# Mtrf1 Mitochondrial translation release factor 1, Rattus norvegicus

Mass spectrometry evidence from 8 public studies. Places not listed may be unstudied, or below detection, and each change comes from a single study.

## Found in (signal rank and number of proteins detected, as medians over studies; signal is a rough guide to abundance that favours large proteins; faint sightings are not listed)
* cardiac fibroblasts; #900 of 2800 (1 study)
* cardiomyocytes; #1300 of 3000 (1 study)
* heart; #3100 of 6500 (2 studies, 2300 to 3900)
* atrial cardiomyocytes; #2600 of 4400 (1 study)
* bone marrow mesenchymal stromal cells; #3600 of 7300 (1 study)
* right ventricle; #3300 of 5300 (1 study)
* kidney; #4100 of 7600 (2 studies, 3300 to 4900)
* left ventricle; #3500 of 5400 (1 study)
* spinal cord; #4400 of 7100 (1 study)

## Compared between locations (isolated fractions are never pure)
* Rattus norvegicus | cardiac fibroblasts vs cardiomyocytes | 2.4x higher (n=3)
* heart tissue of rats | left atrium vs left ventricle | 1.9x lower (n=3)